CEP85 (Uncharacterized protein), Gallus gallus

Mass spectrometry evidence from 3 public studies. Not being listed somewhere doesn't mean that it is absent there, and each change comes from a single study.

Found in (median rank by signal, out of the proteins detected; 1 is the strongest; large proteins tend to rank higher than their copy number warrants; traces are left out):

  DT40 cells — rank 3900 of 6100 (1 study)

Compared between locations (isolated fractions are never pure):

  migrasomes (trypsin) vs cell body [Gallus gallus embryo cells]: 1.7x higher (n=2)

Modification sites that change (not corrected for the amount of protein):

  S51 phosphorylation (A0A1D5PMR7): 4 h incubation at 37.8 °C vs diapause [chicken embryos (blastoderm)]: 1.4x higher (n=3)